# TG 62:2

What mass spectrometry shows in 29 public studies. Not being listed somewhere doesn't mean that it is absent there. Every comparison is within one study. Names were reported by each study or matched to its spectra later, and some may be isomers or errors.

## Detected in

blood plasma (Homo sapiens): 6 studies
blood serum (Homo sapiens): 3 studies
blood plasma (Rattus norvegicus): 2 studies
subcutaneous adipose tissue (Homo sapiens): 1 study
visceral adipose tissue (Homo sapiens): 1 study
adipocytes (Homo sapiens): 1 study
K562 cells (Homo sapiens): 1 study
BT-549 cells (Homo sapiens): 1 study
liver (Homo sapiens): 1 study
22Rv1 cells (Homo sapiens): 1 study
hepatocytes (Homo sapiens): 1 study
HCT116 cells (Homo sapiens): 1 study
intestinal lumen (Homo sapiens): 1 study
stool (Homo sapiens): 1 study
HEK293T cells (Homo sapiens): 1 study
Hep3B cells (Homo sapiens): 1 study
sciatic nerve (Mus musculus): 1 study
kidney (Mus musculus): 1 study
lung airways (Mus musculus): 1 study
heart (Mus musculus): 1 study
inguinal adipose tissue (Mus musculus): 1 study
perigonadal adipose tissue (Mus musculus): 1 study
MC38 tumor (Mus musculus): 1 study
visceral adipose tissue (Mus musculus): 1 study
colon (Rattus norvegicus): 1 study
intestinal neoplasm (Rattus norvegicus): 1 study
blood serum (Rattus norvegicus): 1 study

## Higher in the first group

2 h after GLA-rich meal vs fasting baseline — blood plasma of healthy adults in a meal-challenge crossover study — 5.3× (n=22)
2 h vs 0 h after a gamma-linolenic acid (borage oil) meal — blood plasma of healthy adult volunteers — 3.3× (n=22)
4 h vs 0 h after a gamma-linolenic acid (borage oil) meal — blood plasma of healthy adult volunteers — 2.5× (n=22)
2 h after GLA-rich borage oil meal vs before the meal — blood plasma of healthy adults — 2.5× (n=22)
4 h after GLA fat meal vs baseline — blood plasma of healthy adult volunteers — 1.8× (n=22)
2 h vs 0 h after gamma-linolenic acid fat meal — blood plasma of healthy adult humans — 6.2× (n=22)
4 h vs 0 h after gamma-linolenic acid fat meal — blood plasma of healthy adult humans — 4.4× (n=22)
2 h after GLA-rich borage oil meal vs before the meal — blood plasma of healthy adults — 9.5× (n=22)
4 h after GLA-rich borage oil meal vs before the meal — blood plasma of healthy adults — 6.4× (n=22)
after meal vs before meal, control low-fat diet — blood plasma of rats fed a low-fat control diet — 2.6× (n=10)
after meal vs before meal, high-fat diet — blood plasma of rats fed a high-fat diet — 2.2× (n=10)
outer layer of 3D spheroid vs 2D monolayer — human HCT 116 colon carcinoma cells — 4.6× (n=4)
fatty acid-enriched medium vs untreated — cultured primary human hepatocytes — 5.5× (n=4)

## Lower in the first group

repeated closed-head impacts vs sham, 4 h after — serum of adult male and female Sprague-Dawley rats — 2.8× (n=11)
eleostearic acid (25 µM, 8 h) vs vehicle, both with non-targeting siRNA — human BT-549 breast cancer cells — 1.7× (n=3)
eleostearic acid (25 µM, 8 h) vs vehicle, both with ACSL1 siRNA — human BT-549 breast cancer cells — 2× (n=3)